## Serine-threonine kinase receptor-associated protein (Strap), Cricetulus griseus

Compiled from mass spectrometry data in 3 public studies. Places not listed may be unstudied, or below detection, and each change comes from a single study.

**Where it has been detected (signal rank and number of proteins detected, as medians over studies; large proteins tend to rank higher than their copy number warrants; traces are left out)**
* CHO cells | #150 of 1100 (1 study)
* CHO-K1 cells | #180 of 820 (2 studies, 170 to 190)

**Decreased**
* concentrated feed (hyperosmolality) vs control medium addition, day 8 [CHO DP-12 cells in fed-batch suspension culture, day 8]: 1.5× (n=4)
* day 7 vs day 3 of fed-batch cultivation [CHO-K1 cells from 2 L bioreactor fed-batch cultivations]: 1.6× (n=3)

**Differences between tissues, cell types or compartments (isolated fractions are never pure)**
* small extracellular vesicles vs soluble host cell protein, late death phase [Cricetulus griseus CHO-K1 cells]: quantified only in EV late death (n=2)